## Homo sapiens ASPG 60 kDa lysophospholipase [Q86U10]

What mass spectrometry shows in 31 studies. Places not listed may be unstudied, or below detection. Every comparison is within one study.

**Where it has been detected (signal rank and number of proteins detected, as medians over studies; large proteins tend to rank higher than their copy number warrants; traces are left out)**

hepatocytes: no. 1400 of 3500 (7 studies, 870 to 2100)
heart left ventricle: no. 1800 of 5500 (1 study)
liver: no. 1800 of 4800 (14 studies, middle half 1500 to 2200)
right atrial appendage: no. 1600 of 3900 (1 study)
primary hepatocytes: no. 2200 of 5400 (2 studies, 2000 to 2500)
right atrium: no. 2600 of 5200 (2 studies, 2300 to 2900)
kidney tubules: no. 3200 of 5000 (1 study)
kidney: no. 3700 of 6400 (1 study)
ovarian tumor: no. 5600 of 8900 (1 study)

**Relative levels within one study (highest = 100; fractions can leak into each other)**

hepatocytes 100

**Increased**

day 60 vs day 5 of maturation, wild type, in human iPSC-derived cardiomyocytes: 5.2× (n=3)
day 60 vs day 5 of maturation, cTnC D65A mutant, in human iPSC-derived cardiomyocytes: 7.9× (n=3)

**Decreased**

iPSC 201B7 vs parental dermal fibroblasts, in human induced pluripotent stem cells 201B7 vs human dermal fibroblasts HDF1388 in culture: quantified only in Fibroblasts (n=3)
lymphocyte-rich hepatocellular carcinoma vs adjacent normal tissue, in formalin-fixed paraffin-embedded liver tissue from patients with hepatocellular carcinoma: 3.6× (n=13)
autoimmune hepatitis vs metabolic dysfunction-associated steatotic liver disease, in liver tissue of adults: 1.8× (n=15)

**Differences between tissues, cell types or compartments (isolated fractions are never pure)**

hepatic stellate cells vs hepatocytes, in Homo sapiens: quantified only in Hepatocytes (n=3)
liver sinusoidal endothelial cells vs hepatocytes, in Homo sapiens: quantified only in Hepatocytes (n=3)